**Golgin B1 (GOLGB1) in Sus scrofa**

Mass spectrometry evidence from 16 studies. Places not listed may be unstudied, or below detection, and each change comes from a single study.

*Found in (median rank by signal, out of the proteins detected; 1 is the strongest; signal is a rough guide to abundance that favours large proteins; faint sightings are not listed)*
endometrium — #140 of 5100 (1 study)
anterior pituitary cells — #450 of 6400 (1 study)
granulosa cells — #430 of 3700 (2 studies, 130 to 720)
cecum — #520 of 3500 (1 study)
left atrium — #1200 of 5200 (1 study)
right atrium — #1200 of 5200 (1 study)
ileum — #980 of 3300 (1 study)
right ventricle — #1300 of 5000 (1 study)
left ventricle — #1300 of 5000 (1 study)
distal colon — #1100 of 3200 (1 study)
stomach pylorus — #1100 of 3000 (1 study)
pancreas — #1600 of 6500 (2 studies, 1400 to 1900)
pancreatic ductal organoids — #2100 of 8300 (1 study)
kidney — #1400 of 3300 (1 study)
liver — #2000 of 5600 (1 study)
proximal colon — #1600 of 3500 (1 study)
jejunum — #1800 of 3500 (1 study)
caudate nucleus — #2200 of 5100 (1 study)
stomach fundus — #1600 of 2400 (1 study)
duodenum — #2000 of 3500 (1 study)
heart left ventricle — #2000 of 3500 (1 study)
longissimus dorsi muscle — #2500 of 5100 (1 study)
pituitary gland — #3100 of 6400 (1 study)
lung — #3500 of 6100 (1 study)